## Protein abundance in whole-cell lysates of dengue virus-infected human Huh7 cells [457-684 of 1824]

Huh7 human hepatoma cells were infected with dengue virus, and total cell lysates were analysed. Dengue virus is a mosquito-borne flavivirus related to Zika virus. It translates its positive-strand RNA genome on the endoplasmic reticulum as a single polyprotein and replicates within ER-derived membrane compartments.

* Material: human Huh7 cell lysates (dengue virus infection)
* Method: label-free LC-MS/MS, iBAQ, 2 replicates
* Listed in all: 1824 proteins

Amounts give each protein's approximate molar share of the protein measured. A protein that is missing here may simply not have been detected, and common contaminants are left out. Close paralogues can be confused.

rank	gene	description	abundance (ppm)	found in
457	DPP3	Dipeptidyl peptidase 3	360	2/2
458	PSAP	Prosaposin	350	2/2
459	NASP	Nuclear autoantigenic sperm protein	350	2/2
460	PSMC4	26S proteasome regulatory subunit 6B	350	2/2
461	TMCO1	Calcium load-activated calcium channel	350	2/2
462	SCFD1	Sec1 family domain-containing protein 1	350	2/2
463	ABCD3	ATP-binding cassette sub-family D member 3	350	2/2
464	IL2RG	Cytokine receptor common subunit gamma	350	2/2
465	CNN3	Calponin-3	340	2/2
466	RAB1A	Ras-related protein Rab-1A	340	2/2
467	RAB14	Ras-related protein Rab-14	340	2/2
468	STX7	Syntaxin-7	340	2/2
469	PSMA2	Proteasome subunit alpha type-2	340	2/2
470	MAPRE1	Microtubule-associated protein RP/EB family member 1	340	2/2
471	ILF3	Interleukin enhancer-binding factor 3	340	2/2
472	VAMP8	Vesicle-associated membrane protein 8	340	2/2
473	SH3BGRL3	SH3 domain-binding glutamic acid-rich-like protein 3	340	2/2
474	NDUFA4	Cytochrome c oxidase subunit NDUFA4	340	2/2
475	ATAD3A	ATPase family AAA domain-containing protein 3A	340	2/2
476	FBXO2	F-box only protein 2	330	2/2
477	LSM3	U6 snRNA-associated Sm-like protein LSm3	330	2/2
478	PSMA7/PSMA8	Proteasome subunit alpha type-7	330	2/2
479	SCCPDH	Saccharopine dehydrogenase-like oxidoreductase	330	2/2
480	NQO1	NAD(P)H dehydrogenase [quinone] 1	320	2/2
481	ELAVL1	ELAV-like protein 1	320	2/2
482	DHCR7	7-dehydrocholesterol reductase	320	2/2
483	GORASP2	Golgi reassembly-stacking protein 2	320	2/2
484	TPT1	Translationally-controlled tumor protein	320	2/2
485	NRAS/HRAS/KRAS	GTPase NRas	320	2/2
486	FLNC	Filamin-C	320	2/2
487	PUF60	Poly(U)-binding-splicing factor PUF60	320	2/2
488	NUDT21	Cleavage and polyadenylation specificity factor subunit 5	320	2/2
489	SPCS2	Signal peptidase complex subunit 2	320	2/2
490	UBA1	Ubiquitin-like modifier-activating enzyme 1	320	2/2
491	FUBP1	Far upstream element-binding protein 1	320	2/2
492	CMPK1	UMP-CMP kinase	320	2/2
493	GGH	Gamma-glutamyl hydrolase	320	2/2
494	MT-CO1	Cytochrome c oxidase subunit 1	320	2/2
495	BCAM	Basal cell adhesion molecule	320	2/2
496	RAD17/ATP5PD	Cell cycle checkpoint protein RAD17	310	2/2
497	SRSF9	Serine/arginine-rich splicing factor 9	310	2/2
498	TALDO1	Transaldolase	310	2/2
499	STIP1	Stress-induced-phosphoprotein 1	310	2/2
500	EWSR1	RNA-binding protein EWS	310	2/2
501	CAP1	Adenylyl cyclase-associated protein 1	310	2/2
502	PSMA6	Proteasome subunit alpha type-6	310	2/2
503	GAMT	Guanidinoacetate N-methyltransferase	310	2/2
504	PPT1	Palmitoyl-protein thioesterase 1	310	2/2
505	ACSL4	Long-chain-fatty-acid--CoA ligase 4	310	2/2
506	PSMB4	Proteasome subunit beta type-4	300	2/2
507	CRYAB	Alpha-crystallin B chain	300	2/2
508	LMAN1	Protein ERGIC-53	300	2/2
509	FTH1	Ferritin heavy chain	300	2/2
510	BTF3	Transcription factor BTF3	300	2/2
511	PPA1	Inorganic pyrophosphatase	300	2/2
512	CPNE3	Copine-3	300	2/2
513	PSMA1	Proteasome subunit alpha type-1	300	2/2
514	RPL35A	Large ribosomal subunit protein eL33	300	2/2
515	CUTA	Protein CutA	290	2/2
516	UGGT1	UDP-glucose:glycoprotein glucosyltransferase 1	290	2/2
517	FKBP2	Peptidyl-prolyl cis-trans isomerase FKBP2	290	2/2
518	UBQLN1	Ubiquilin-1	290	2/2
519	CCAR2	Cell cycle and apoptosis regulator protein 2	290	2/2
520	PSMB7	Proteasome subunit beta type-7	290	2/2
521	HBQ1/ACAA1	Hemoglobin subunit theta-1	290	2/2
522	SFN	14-3-3 protein sigma	290	2/2
523	THOC6	THO complex subunit 6	290	1/2
524	SND1	Staphylococcal nuclease domain-containing protein 1	290	2/2
525	ATP5MJ	ATP synthase F(0) complex subunit j, mitochondrial	290	2/2
526	TBCA	Tubulin-specific chaperone A	290	2/2
527	KARS1	Lysine--tRNA ligase	290	2/2
528	RBM14	RNA-binding protein 14	290	2/2
529	CTNNA1	Catenin alpha-1	290	2/2
530	PSMB3	Proteasome subunit beta type-3	290	2/2
531	COX20	Cytochrome c oxidase assembly protein COX20, mitochondrial	280	2/2
532	TRA2A	Transformer-2 protein homolog alpha	280	2/2
533	EIF3I	Eukaryotic translation initiation factor 3 subunit I	280	2/2
534	SRSF10	Serine/arginine-rich splicing factor 10	280	2/2
535	FAM3C	Protein FAM3C	280	2/2
536	SUB1	Activated RNA polymerase II transcriptional coactivator p15	280	2/2
537	HM13	Signal peptide peptidase	280	2/2
538	APMAP	Adipocyte plasma membrane-associated protein	280	2/2
539	POR	NADPH--cytochrome P450 reductase	280	2/2
540	EIF2S3/EIF2S3B	Eukaryotic translation initiation factor 2 subunit 3	280	2/2
541	HSPH1	Heat shock protein 105 kDa	280	2/2
542	GSTO1	Glutathione S-transferase omega-1	280	2/2
543	CORO1B	Coronin-1B	280	2/2
544	EDA2R	Tumor necrosis factor receptor superfamily member 27	270	2/2
545	APEH/ETFA	Acylamino-acid-releasing enzyme	270	2/2
546	RBM3	RNA-binding protein 3	270	2/2
547	EPHX1	Epoxide hydrolase 1	270	2/2
548	RUVBL1	RuvB-like 1	270	2/2
549	GNG10/IDH3A	Guanine nucleotide-binding protein G(I)/G(S)/G(O) subunit gamma-10	270	2/2
550	GFPT1	Glutamine--fructose-6-phosphate aminotransferase [isomerizing] 1	270	2/2
551	GDI2	Rab GDP dissociation inhibitor beta	270	2/2
552	SEC23A	Protein transport protein Sec23A	270	2/2
553	DPYSL2	Dihydropyrimidinase-related protein 2	270	2/2
554	PGRMC2	Membrane-associated progesterone receptor component 2	270	2/2
555	MGST1	Microsomal glutathione S-transferase 1	270	2/2
556	HSP90AB2P	Putative heat shock protein HSP 90-beta 2	270	2/2
557	ITGA6/SFPQ	Integrin alpha-6	270	2/2
558	COPE	Coatomer subunit epsilon	270	2/2
559	RDH11	Retinol dehydrogenase 11	270	2/2
560	LIN28B	Protein lin-28 homolog B	270	2/2
561	DDX21	Nucleolar RNA helicase 2	270	2/2
562	MYO1B	Unconventional myosin-Ib	260	2/2
563	ERLIN2	Erlin-2	260	2/2
564	CERS2	Ceramide synthase 2	260	2/2
565	HSPA6/HSPA7	Heat shock 70 kDa protein 6	260	2/2
566	PCYOX1	Prenylcysteine oxidase 1	260	2/2
567	RBM8A	RNA-binding protein 8A	260	2/2
568	PYCR1/DCTD	Pyrroline-5-carboxylate reductase 1, mitochondrial	260	2/2
569	CTBS	Di-N-acetylchitobiase	260	2/2
570	STT3B	Dolichyl-diphosphooligosaccharide--protein glycosyltransferase subunit STT3B	260	2/2
571	PPP2CB	Serine/threonine-protein phosphatase 2A catalytic subunit beta isoform	260	2/2
572	ELOVL1	Very long chain fatty acid elongase 1	250	2/2
573	PSMB1	Proteasome subunit beta type-1	250	2/2
574	CBX5	Chromobox protein homolog 5	250	2/2
575	CALD1	Caldesmon	250	2/2
576	ALCAM	CD166 antigen	250	2/2
577	ERP44	Endoplasmic reticulum resident protein 44	250	2/2
578	PDLIM1	PDZ and LIM domain protein 1	250	2/2
579	HADHB/MFAP4	Trifunctional enzyme subunit beta, mitochondrial	250	2/2
580	COPZ1	Coatomer subunit zeta-1	250	2/2
581	SNAP23	Synaptosomal-associated protein 23	240	2/2
582	TMED5	Transmembrane emp24 domain-containing protein 5	240	2/2
583	MCM2	DNA replication licensing factor MCM2	240	2/2
584	HNRNPR	Heterogeneous nuclear ribonucleoprotein R	240	2/2
585	IMPDH2	Inosine-5'-monophosphate dehydrogenase 2	240	2/2
586	PSPC1	Paraspeckle component 1	240	2/2
587	EPS8/TRAP1	Epidermal growth factor receptor kinase substrate 8	240	2/2
588	GRHPR	Glyoxylate reductase/hydroxypyruvate reductase	240	2/2
589	SARNP	SAP domain-containing ribonucleoprotein	240	2/2
590	ATP5MK	ATP synthase F(0) complex subunit k, mitochondrial	240	2/2
591	AGR2	Anterior gradient protein 2 homolog	240	2/2
592	HNRNPUL2	Heterogeneous nuclear ribonucleoprotein U-like protein 2	240	2/2
593	NHERF1	Na(+)/H(+) exchange regulatory cofactor NHE-RF1	240	2/2
594	CHP1	Calcineurin B homologous protein 1	240	2/2
595	CTSZ	Cathepsin Z	240	2/2
596	GNS	N-acetylglucosamine-6-sulfatase	240	2/2
597	ATP1B3	Sodium/potassium-transporting ATPase subunit beta-3	240	2/2
598	TMEM43	Transmembrane protein 43	230	2/2
599	ERGIC1	Endoplasmic reticulum-Golgi intermediate compartment protein 1	230	2/2
600	SLC39A14	Metal cation symporter ZIP14	230	2/2
601	ACOT13	Acyl-coenzyme A thioesterase 13	230	2/2
602	EZR	Ezrin	230	2/2
603	CTSB	Cathepsin B	230	2/2
604	DNAJB11	DnaJ homolog subfamily B member 11	230	2/2
605	GNG12	Guanine nucleotide-binding protein G(I)/G(S)/G(O) subunit gamma-12	230	2/2
606	GSTK1	Glutathione S-transferase kappa 1	220	2/2
607	CTNNB1	Catenin beta-1	220	2/2
608	NDUFA5	NADH dehydrogenase [ubiquinone] 1 alpha subcomplex subunit 5	220	2/2
609	MTPN	Myotrophin	220	2/2
610	RFC3	Replication factor C subunit 3	220	2/2
611	ANXA4	Annexin A4	220	2/2
612	SF3B1	Splicing factor 3B subunit 1	220	2/2
613	STT3A	Dolichyl-diphosphooligosaccharide--protein glycosyltransferase subunit STT3A	220	2/2
614	TXNL1	Thioredoxin-like protein 1	220	2/2
615	UBE2D2/UBE2D3	Ubiquitin-conjugating enzyme E2 D2	220	2/2
616	LAMTOR5	Ragulator complex protein LAMTOR5	220	2/2
617	PSMB5	Proteasome subunit beta type-5	220	2/2
618	EIF1B	Eukaryotic translation initiation factor 1b	220	2/2
619	DECR1/CYP2A13	2,4-dienoyl-CoA reductase [(3E)-enoyl-CoA-producing], mitochondrial	210	2/2
620	TPM2	Tropomyosin beta chain	210	2/2
621	DDX3X/DDX3Y	ATP-dependent RNA helicase DDX3X	210	2/2
622	MANF	Mesencephalic astrocyte-derived neurotrophic factor	210	2/2
623	ARF4	ADP-ribosylation factor 4	210	2/2
624	PDCD6IP	Programmed cell death 6-interacting protein	210	2/2
625	TOMM20	Mitochondrial import receptor subunit TOM20 homolog	210	2/2
626	ATP2B1	Plasma membrane calcium-transporting ATPase 1	200	2/2
627	AIFM1/CRYZL1	Apoptosis-inducing factor 1, mitochondrial	200	2/2
628	SELENOI	Ethanolaminephosphotransferase 1	200	2/2
629	SUMF1	Formylglycine-generating enzyme	200	2/2
630	APOE	Apolipoprotein E	200	2/2
631	YWHAH	14-3-3 protein eta	200	2/2
632	ARPC4	Actin-related protein 2/3 complex subunit 4	200	2/2
633	HNRNPUL1	Heterogeneous nuclear ribonucleoprotein U-like protein 1	200	2/2
634	VAT1	Synaptic vesicle membrane protein VAT-1 homolog	200	2/2
635	SIGMAR1	Sigma non-opioid intracellular receptor 1	200	2/2
636	EIF3M	Eukaryotic translation initiation factor 3 subunit M	200	2/2
637	MCM7	DNA replication licensing factor MCM7	200	2/2
638	CTNND1	Catenin delta-1	200	2/2
639	PRDX2	Peroxiredoxin-2	190	2/2
640	TPD52	Tumor protein D52	190	2/2
641	HDAC1	Histone deacetylase 1	190	2/2
642	ANXA1	Annexin A1	190	2/2
643	SSRP1	FACT complex subunit SSRP1	190	2/2
644	RBM39	RNA-binding protein 39	190	2/2
645	PQBP1	Polyglutamine-binding protein 1	190	2/2
646	SPATS2L	SPATS2-like protein	190	2/2
647	SQSTM1	Sequestosome-1	190	2/2
648	HADH/DDR2	Hydroxyacyl-coenzyme A dehydrogenase, mitochondrial	190	2/2
649	LIFR	Leukemia inhibitory factor receptor	190	2/2
650	TOMM70	Mitochondrial import receptor subunit TOM70	190	2/2
651	EIF3B	Eukaryotic translation initiation factor 3 subunit B	190	2/2
652	RANGAP1	Ran GTPase-activating protein 1	190	2/2
653	PDCD6	Programmed cell death protein 6	190	2/2
654	PSMB2	Proteasome subunit beta type-2	190	2/2
655	NSFL1C	NSFL1 cofactor p47	190	2/2
656	BAG2	BAG family molecular chaperone regulator 2	190	2/2
657	EIF3D	Eukaryotic translation initiation factor 3 subunit D	190	2/2
658	CELF1	CUGBP Elav-like family member 1	180	2/2
659	PFN2	Profilin-2	180	2/2
660	EIF4A3	Eukaryotic initiation factor 4A-III	180	2/2
661	CACYBP	Calcyclin-binding protein	180	2/2
662	BLVRA	Biliverdin reductase A	180	2/2
663	SAFB	Scaffold attachment factor B1	180	2/2
664	HAT1	Histone acetyltransferase type B catalytic subunit	180	2/2
665	UGT2B10/ATP5F1C	UDP-glucuronosyltransferase 2B10	180	2/2
666	HP1BP3	Heterochromatin protein 1-binding protein 3	180	2/2
667	PSMD14	26S proteasome non-ATPase regulatory subunit 14	180	2/2
668	GLRA2	Glycine receptor subunit alpha-2	180	2/2
669	CSNK2B	Casein kinase II subunit beta	180	2/2
670	FLI1	Friend leukemia integration 1 transcription factor	180	2/2
671	SEPTIN2	Septin-2	180	2/2
672	USP14	Ubiquitin carboxyl-terminal hydrolase 14	180	2/2
673	GLO1	Lactoylglutathione lyase	180	2/2
674	DDX5	Probable ATP-dependent RNA helicase DDX5	180	2/2
675	PSMA3	Proteasome subunit alpha type-3	180	2/2
676	DDX17	Probable ATP-dependent RNA helicase DDX17	180	2/2
677	FLNB	Filamin-B	180	2/2
678	CD86/ECI1	T-lymphocyte activation antigen CD86	180	2/2
679	PLEC	Plectin	180	2/2
680	EIF2S1	Eukaryotic translation initiation factor 2 subunit 1	180	2/2
681	GLB1	Beta-galactosidase	180	2/2
682	CSE1L	Exportin-2	180	2/2
683	LSM7	U6 snRNA-associated Sm-like protein LSm7	180	2/2
684	CDC37	Hsp90 co-chaperone Cdc37	170	2/2